**sec63 (SEC63 homolog, protein translocation regulator), Danio rerio**

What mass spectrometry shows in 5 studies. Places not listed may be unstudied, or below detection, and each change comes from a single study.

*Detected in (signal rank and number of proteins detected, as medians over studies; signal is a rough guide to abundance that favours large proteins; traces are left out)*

• PAC2 cells	#1100 of 6400 (1 study)
• larval trunk	#1500 of 5700 (1 study)
• liver	#2100 of 5200 (1 study)
• larva	#2700 of 6000 (1 study)
• sperm	#2800 of 4700 (1 study)